Title: Gallus gallus Glutamine--fructose-6-phosphate transaminase (isomerizing) (GFPT1)

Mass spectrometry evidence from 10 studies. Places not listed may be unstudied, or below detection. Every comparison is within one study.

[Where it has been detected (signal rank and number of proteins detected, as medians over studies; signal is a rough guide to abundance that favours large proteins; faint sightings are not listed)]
• bursa of Fabricius (Gallus gallus with Reticuloendotheliosis virus) — rank 310 of 5600 (1 study)
• embryonic fibroblasts — rank 270 of 2300 (1 study)
• midbrain — rank 660 of 5800 (1 study)
• DT40 cells — rank 750 of 5100 (2 studies, 520 to 970)
• brain — rank 1400 of 6300 (1 study)
• chondrogenic micromass culture — rank 1400 of 5900 (1 study)
• liver — rank 2200 of 5300 (1 study)

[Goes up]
• day 15 vs day 1 of chondrogenic culture — chondrogenic micromass cultures from chicken embryonic limb bud chondroprogenitor cells — 1.8x (n=3)

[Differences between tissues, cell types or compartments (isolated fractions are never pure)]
• migrasomes (collagen) vs cell body — Gallus gallus embryo cells — 1.6x lower (n=3)
• migrasomes (trypsin) vs cell body — Gallus gallus embryo cells — 1.7x lower (n=2)

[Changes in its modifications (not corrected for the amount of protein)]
• S261 phosphorylation (Q5ZIG5): cold storage at 16 °C for 1 day vs fresh — chicken embryos (blastoderm) — 2.1x higher (n=3)
• S261 phosphorylation (Q5ZIG5): diapause (cold storage at 16 °C for about a week) vs fresh — chicken embryos (blastoderm) — 2.1x higher (n=3)
• S261 phosphorylation (Q5ZIG5): 4 h incubation at 37.8 °C vs diapause — chicken embryos (blastoderm) — 1.6x lower (n=3)